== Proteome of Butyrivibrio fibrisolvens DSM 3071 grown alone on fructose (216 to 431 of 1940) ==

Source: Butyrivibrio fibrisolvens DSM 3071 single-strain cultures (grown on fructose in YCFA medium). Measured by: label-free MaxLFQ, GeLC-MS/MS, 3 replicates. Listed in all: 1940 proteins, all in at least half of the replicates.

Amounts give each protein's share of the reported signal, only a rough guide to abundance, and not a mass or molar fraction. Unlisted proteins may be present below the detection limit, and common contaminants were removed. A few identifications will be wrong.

216. SHI29587.1 – 5'-nucleotidase /3'-nucleotidase /exopolyphosphatase: 0.084%
217. SHI80164.1 – ABC-2 type transport system ATP-binding protein: 0.083%
218. SHI43309.1 – zinc-ribbon domain-containing protein: 0.082%
219. SHI53803.1 – UDP-N-acetylglucosamine/UDP-N-acetylgalactosaminediphosphorylase: 0.081%
220. SHI26006.1 – Fe-S cluster assembly ATP-binding protein: 0.081%
221. SHI25612.1 – 2-dehydro-3-deoxygluconokinase: 0.081%
222. SHJ10246.1 – glutamine synthetase: 0.081%
223. SHH89259.1 – putative multiple sugar transport system ATP-binding protein: 0.08%
224. SHI40209.1 – SEC-C motif-containing protein: 0.079%
225. SHH85202.1 – fructokinase: 0.079%
226. SHH70477.1 – Sugar (pentulose or hexulose) kinase: 0.079%
227. SHI04531.1 – uracil phosphoribosyltransferase: 0.079%
228. SHI04428.1 – ribose-phosphate pyrophosphokinase: 0.079%
229. SHH48242.1 – large subunit ribosomal protein L19: 0.079%
230. SHI15958.1 – chaperonin GroES: 0.079%
231. SHI03632.1 – UDP-N-acetylglucosamine 4-epimerase: 0.078%
232. SHH66539.1 – gluconate 5-dehydrogenase: 0.078%
233. SHI18329.1 – protein of unknown function: 0.077%
234. SHI94966.1 – hypothetical protein SAMN02745229_03882: 0.076%
235. SHH87629.1 – TldD protein: 0.075%
236. SHI18534.1 – Uncharacterized protein, pyridoxamine 5'-phosphate oxidase (PNPOx-like) family: 0.075%
237. SHJ07141.1 – TIGR00266 family protein: 0.075%
238. SHI53562.1 – F-type H+-transporting ATPase subunit gamma: 0.074%
239. SHI20048.1 – branched-chain amino acid transport system substrate-binding protein: 0.074%
240. SHI26885.1 – peptide chain release factor 2: 0.073%
241. SHH94261.1 – TIGR00255 family protein: 0.073%
242. SHH88629.1 – peptidase T: 0.072%
243. SHI29334.1 – DNA-binding protein HU-beta: 0.072%
244. SHH55110.1 – PmbA protein: 0.072%
245. SHI20535.1 – carbohydrate diacid regulator: 0.072%
246. SHI25345.1 – cysteinyl-tRNA synthetase: 0.071%
247. SHI39594.1 – pyruvate kinase: 0.071%
248. SHI20685.1 – PTS HPr component phosphorylation site: 0.071%
249. SHH89006.1 – cell division inhibitor SepF: 0.071%
250. SHI93370.1 – alpha-N-arabinofuranosidase: 0.07%
251. SHI20366.1 – GDP-L-fucose synthase: 0.07%
252. SHI84443.1 – cytidylate kinase: 0.069%
253. SHI43912.1 – dihydroorotate dehydrogenase (NAD+) catalytic subunit: 0.068%
254. SHI88704.1 – UDP-glucose 4-epimerase: 0.068%
255. SHH52696.1 – PTS system, fructose-specific IIC component: 0.068%
256. SHH88488.1 – glutamyl-tRNA synthetase: 0.068%
257. SHI23160.1 – hypothetical protein SAMN02745229_02248: 0.068%
258. SHI27042.1 – large subunit ribosomal protein L29: 0.067%
259. SHI92308.1 – homoserine dehydrogenase: 0.067%
260. SHH04414.1 – alpha-N-arabinofuranosidase: 0.067%
261. SHI27194.1 – large subunit ribosomal protein L13: 0.067%
262. SHI40628.1 – GTP-binding protein: 0.067%
263. SHH52740.1 – phosphocarrier protein: 0.067%
264. SHI15226.1 – septum site-determining protein MinD: 0.066%
265. SHI45374.1 – hypothetical protein SAMN02745229_03103: 0.066%
266. SHH41302.1 – hypothetical protein SAMN02745229_00379: 0.066%
267. SHJ00265.1 – hypothetical protein SAMN02745229_03958: 0.066%
268. SHH03942.1 – glucose-1-phosphate adenylyltransferase: 0.065%
269. SHI43357.1 – Isoleucyl-tRNA synthetase: 0.065%
270. SHH11616.1 – Nucleoside-diphosphate-sugar epimerase: 0.065%
271. SHI12585.1 – O-acetylhomoserine (thiol)-lyase: 0.065%
272. SHI04344.1 – glucose-1-phosphate adenylyltransferase: 0.064%
273. SHI46371.1 – orotate phosphoribosyltransferase: 0.064%
274. SHI26080.1 – S-ribosylhomocysteine lyase /quorum-sensing autoinducer 2 (AI-2) synthesis protein LuxS: 0.064%
275. SHI85187.1 – threonine synthase: 0.064%
276. SHI92359.1 – aspartate kinase: 0.064%
277. SHI90297.1 – 23S rRNA (adenine2503-C2)-methyltransferase: 0.064%
278. SHI27161.1 – large subunit ribosomal protein L17: 0.063%
279. SHH94227.1 – tryptophanyl-tRNA synthetase: 0.063%
280. SHH45800.1 – ABC-type glycerol-3-phosphate transport system, substrate-binding protein: 0.063%
281. SHI38533.1 – zinc-ribbon domain-containing protein: 0.063%
282. SHI19994.1 – glucuronate isomerase: 0.062%
283. SHH94308.1 – RNA polymerase Rpb6: 0.062%
284. SHH87810.1 – tyrosyl-tRNA synthetase: 0.062%
285. SHI38194.1 – beta-1,4-mannooligosaccharide/beta-1,4-mannosyl-N-acetylglucosamine phosphorylase: 0.062%
286. SHI59001.1 – translation initiation factor IF-2: 0.062%
287. SHH45713.1 – Multidrug efflux pump subunit AcrA (membrane-fusion protein): 0.061%
288. SHH55143.1 – TldD protein: 0.061%
289. SHI27058.1 – large subunit ribosomal protein L24: 0.061%
290. SHJ04042.1 – Right handed beta helix region: 0.061%
291. SHH47508.1 – acetate kinase: 0.061%
292. SHI12899.1 – ech hydrogenase subunit E: 0.061%
293. SHH54537.1 – hypothetical protein SAMN02745229_00632: 0.061%
294. SHJ06838.1 – Predicted acetyltransferase: 0.06%
295. SHI59675.1 – geranylgeranyl diphosphate synthase, type II: 0.06%
296. SHH83862.1 – ATPase components of ABC transporters with duplicated ATPase domains: 0.06%
297. SHI56765.1 – seryl-tRNA synthetase: 0.059%
298. SHI27000.1 – large subunit ribosomal protein L3: 0.059%
299. SHI18369.1 – simple sugar transport system ATP-binding protein: 0.059%
300. SHI24512.1 – phenylalanyl-tRNA synthetase, alpha subunit: 0.059%
301. SHI25992.1 – cysteine desulfurase / selenocysteine lyase: 0.058%
302. SHH42085.1 – zinc-ribbon domain-containing protein: 0.058%
303. SHI11530.1 – translation initiation factor IF-3: 0.058%
304. SHI24479.1 – phenylacetate-CoA ligase: 0.058%
305. SHH85703.1 – alpha-N-arabinofuranosidase: 0.058%
306. SHI12701.1 – phosphoglucomutase: 0.057%
307. SHI05094.1 – small subunit ribosomal protein S1: 0.057%
308. SHH56267.1 – tripartite ATP-independent transporter solute receptor, DctP family: 0.057%
309. SHI49446.1 – 3-oxoacyl-[acyl-carrier-protein] synthase-3: 0.057%
310. SHH47765.1 – fused signal recognition particle receptor: 0.057%
311. SHJ07178.1 – Nitroreductase: 0.057%
312. SHI59313.1 – polyribonucleotide nucleotidyltransferase: 0.056%
313. SHI38613.1 – haloacid dehalogenase-like hydrolase: 0.056%
314. SHI47381.1 – carbamoyl-phosphate synthase large subunit: 0.056%
315. SHI29492.1 – raffinose/stachyose/melibiose transport system substrate-binding protein: 0.055%
316. SHI12888.1 – Respiratory-chain NADH dehydrogenase, subunit: 0.055%
317. SHI20769.1 – molecular chaperone DnaJ: 0.055%
318. SHI22471.1 – L-glyceraldehyde 3-phosphate reductase: 0.055%
319. SHI49907.1 – 8-oxo-dGTP pyrophosphatase MutT, NUDIX family: 0.055%
320. SHI82196.1 – ribose transport system substrate-binding protein: 0.054%
321. SHI29284.1 – prolyl-tRNA synthetase: 0.054%
322. SHI50009.1 – glutathione peroxidase: 0.053%
323. SHH56809.1 – DNA-binding transcriptional regulator, MerR family: 0.053%
324. SHI90143.1 – peptide deformylase: 0.053%
325. SHI39633.1 – methylenetetrahydrofolate dehydrogenase (NADP+) / methenyltetrahydrofolate cyclohydrolase: 0.053%
326. SHH42980.1 – Nicotinamidase-related amidase: 0.053%
327. SHI24413.1 – 3-phosphoshikimate 1-carboxyvinyltransferase: 0.053%
328. SHH87880.1 – purine-nucleoside phosphorylase: 0.053%
329. SHI23123.1 – EDD domain protein, DegV family: 0.052%
330. SHI25521.1 – Protein of unknown function: 0.052%
331. SHI73211.1 – 2-C-methyl-D-erythritol 4-phosphate cytidylyltransferase: 0.052%
332. SHI25225.1 – arginyl-tRNA synthetase: 0.052%
333. SHH53941.1 – peptide/nickel transport system substrate-binding protein: 0.052%
334. SHI98309.1 – ATP-dependent Clp protease ATP-binding subunit ClpX: 0.051%
335. SHI97349.1 – hypothetical protein SAMN02745229_03920: 0.051%
336. SHH12726.1 – oligopeptide transport system ATP-binding protein: 0.051%
337. SHI62044.1 – Protein N-acetyltransferase, RimJ/RimL family: 0.051%
338. SHI29052.1 – methionyl-tRNA synthetase: 0.051%
339. SHI85523.1 – AhpC/TSA family protein: 0.05%
340. SHJ03756.1 – dTDP-4-dehydrorhamnose 3,5-epimerase: 0.05%
341. SHH12756.1 – oligopeptide transport system ATP-binding protein: 0.049%
342. SHH13877.1 – Protein of unknown function: 0.049%
343. SHI22195.1 – L-ascorbate metabolism protein UlaG, beta-lactamase superfamily: 0.049%
344. SHI25865.1 – histidine triad (HIT) family protein: 0.049%
345. SHH04335.1 – Glycosyl hydrolases family 43: 0.049%
346. SHH67574.1 – anti-sigma B factor antagonist: 0.049%
347. SHI35611.1 – multiple sugar transport system substrate-binding protein: 0.048%
348. SHI11929.1 – histidyl-tRNA synthetase: 0.048%
349. SHI71090.1 – carboxypeptidase Taq: 0.048%
350. SHI28575.1 – pyruvate formate lyase activating enzyme: 0.048%
351. SHH52783.1 – phosphotransferase system, enzyme I, PtsI: 0.048%
352. SHI26302.1 – hypothetical protein SAMN02745229_02553: 0.048%
353. SHI24101.1 – alanyl-tRNA synthetase: 0.048%
354. SHI18241.1 – Putative aminopeptidase FrvX: 0.047%
355. SHI23224.1 – phosphoribosyl-ATP pyrophosphatase /phosphoribosyl-AMP cyclohydrolase: 0.047%
356. SHH93999.1 – hypothetical protein SAMN02745229_01245: 0.047%
357. SHH94296.1 – guanylate kinase: 0.047%
358. SHI03517.1 – hypothetical protein SAMN02745229_01335: 0.047%
359. SHI46573.1 – phosphoribosylglycinamide formyltransferase-1: 0.047%
360. SHI12732.1 – Cellulose biosynthesis protein BcsQ: 0.046%
361. SHI90496.1 – DNA-binding response regulator, OmpR family, contains REC and winged-helix (wHTH) domain: 0.046%
362. SHI11186.1 – hypothetical protein SAMN02745229_01472: 0.046%
363. SHI18649.1 – hypothetical protein SAMN02745229_01955: 0.046%
364. SHI28465.1 – UDP-galactopyranose mutase: 0.046%
365. SHJ07053.1 – hypothetical protein SAMN02745229_04058: 0.046%
366. SHH13764.1 – Thioredoxin reductase: 0.046%
367. SHH94175.1 – starch synthase: 0.046%
368. SHI23198.1 – ATP phosphoribosyltransferase regulatory subunit: 0.046%
369. SHI15366.1 – two-component system, chemotaxis family, response regulator CheB: 0.046%
370. SHH68784.1 – pantoate--beta-alanine ligase: 0.046%
371. SHH43156.1 – Cobalamin synthesis protein cobW C-terminal domain-containing protein: 0.046%
372. SHI15464.1 – two-component system, chemotaxis family, response regulator CheY: 0.045%
373. SHI93598.1 – hypothetical protein SAMN02745229_03861: 0.045%
374. SHI46619.1 – phosphoribosylamine--glycine ligase: 0.045%
375. SHI59465.1 – Uncharacterized conserved protein YloU, alkaline shock protein (Asp23) family: 0.045%
376. SHH84717.1 – alpha-D-xyloside xylohydrolase: 0.044%
377. SHH83063.1 – aspartate carbamoyltransferase: 0.044%
378. SHH13721.1 – CxxC motif-containing protein: 0.044%
379. SHI20062.1 – D-alanine-D-alanine ligase: 0.044%
380. SHI04327.1 – glucose-1-phosphate adenylyltransferase: 0.044%
381. SHI51948.1 – Hpr(Ser) kinase/phosphatase: 0.043%
382. SHI34871.1 – Alpha galactosidase A: 0.043%
383. SHI10862.1 – Inosine-uridine nucleoside N-ribohydrolase: 0.043%
384. SHI56684.1 – chromosome partitioning protein, ParB family: 0.043%
385. SHI56194.1 – DNA polymerase-3 subunit beta: 0.043%
386. SHI22849.1 – Chromosome partitioning ATPase, Mrp family, contains Fe-S cluster: 0.043%
387. SHH67518.1 – endoglucanase: 0.043%
388. SHH12883.1 – oligoendopeptidase F: 0.042%
389. SHH46662.1 – methylglyoxal synthase: 0.042%
390. SHI27696.1 – phosphoribosylaminoimidazole-succinocarboxamide synthase: 0.042%
391. SHI91550.1 – ABC-2 type transport system ATP-binding protein: 0.042%
392. SHI11586.1 – transcriptional regulator, TetR family: 0.041%
393. SHI27824.1 – Protein of unknown function: 0.041%
394. SHH82476.1 – DNA-binding transcriptional regulator, MocR family, contains an aminotransferase domain: 0.041%
395. SHI28085.1 – IMP cyclohydrolase: 0.041%
396. SHI18877.1 – hypothetical protein SAMN02745229_01983: 0.041%
397. SHH68137.1 – DNA-binding transcriptional regulator, Lrp family: 0.041%
398. SHI90179.1 – methionyl-tRNA formyltransferase: 0.041%
399. SHI26166.1 – hypothetical protein SAMN02745229_02534: 0.04%
400. SHH68075.1 – 3'-5' exoribonuclease: 0.04%
401. SHI77965.1 – F-type H+-transporting ATPase subunit alpha: 0.04%
402. SHI26968.1 – small subunit ribosomal protein S7: 0.039%
403. SHI24461.1 – indolepyruvate ferredoxin oxidoreductase beta subunit: 0.039%
404. SHI38896.1 – thymidylate synthase: 0.039%
405. SHH41388.1 – hypothetical protein SAMN02745229_00381: 0.039%
406. SHI03892.1 – dTDP-4-amino-4,6-dideoxygalactose transaminase: 0.039%
407. SHH54163.1 – UDP-N-acetylmuramoylalanine--D-glutamate ligase: 0.039%
408. SHI47303.1 – phosphoribosylformylglycinamidine synthase: 0.039%
409. SHI53950.1 – serine protease Do: 0.039%
410. SHH13468.1 – Pentapeptide repeat-containing protein: 0.039%
411. SHI20792.1 – molecular chaperone GrpE: 0.038%
412. SHI31365.1 – GDSL-like Lipase/Acylhydrolase: 0.038%
413. SHI27198.1 – small subunit ribosomal protein S9: 0.038%
414. SHH88752.1 – Cystathionine beta-lyase family protein involved in aluminum resistance: 0.038%
415. SHI45981.1 – Sugar kinase of the NBD/HSP70 family, may contain an N-terminal HTH domain: 0.038%
416. SHI20055.1 – UDP-N-acetylmuramoyl-tripeptide--D-alanyl-D-alanine ligase: 0.038%
417. SHJ06930.1 – Phosphorylase superfamily protein: 0.038%
418. SHI43585.1 – aconitate hydratase: 0.038%
419. SHH47805.1 – threonine dehydratase: 0.038%
420. SHI13530.1 – Helix-turn-helix: 0.038%
421. SHH41036.1 – ribonucrease Y: 0.038%
422. SHI04668.1 – large subunit ribosomal protein L9: 0.038%
423. SHI25410.1 – EDD domain protein, DegV family: 0.037%
424. SHI39295.1 – methionyl-tRNA synthetase: 0.037%
425. SHI15358.1 – two-component system, chemotaxis family, sensor kinase CheA: 0.037%
426. SHI49404.1 – enoyl-[acyl-carrier protein] reductase II: 0.037%
427. SHI93465.1 – ABC-type glycerol-3-phosphate transport system, substrate-binding protein: 0.037%
428. SHI53760.1 – Lyzozyme M1 (1,4-beta-N-acetylmuramidase), GH25 family: 0.037%
429. SHI23329.1 – GTP-binding protein: 0.037%
430. SHI11478.1 – Predicted transcriptional regulator: 0.037%
431. SHI47034.1 – arabinogalactan oligomer / maltooligosaccharide transport system permease protein: 0.037%